MECP2 (Methyl-CpG binding protein 2), Gallus gallus [A0A8V0XD16]

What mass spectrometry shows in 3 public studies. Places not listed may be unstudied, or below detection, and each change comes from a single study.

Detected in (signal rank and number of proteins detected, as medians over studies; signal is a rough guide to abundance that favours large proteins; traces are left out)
liver — #3300 of 5300 (1 study)
brain — #4100 of 6300 (1 study)

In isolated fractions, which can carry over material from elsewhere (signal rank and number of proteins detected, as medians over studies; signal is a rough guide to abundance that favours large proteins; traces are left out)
DT40 cells, chromatin — #1200 of 4200 (1 study)